Title: Dynein axonemal assembly factor 19 (DNAAF19) in Homo sapiens

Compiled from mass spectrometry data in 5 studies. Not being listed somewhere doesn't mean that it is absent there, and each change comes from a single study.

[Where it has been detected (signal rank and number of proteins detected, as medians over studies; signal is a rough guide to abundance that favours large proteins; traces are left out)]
- sperm  #3000 of 6800 (2 studies, 2200 to 3900)
- PANC-1 cells  #3600 of 8600 (1 study)
- ovarian tumor  #4800 of 8900 (1 study)

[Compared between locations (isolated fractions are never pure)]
- FOXJ1-positive vs FOXJ1-negative epithelium — laser-microdissected epithelial cells from human fallopian tube lesions and high-grade serous carcinoma — 3.5x higher (n=25)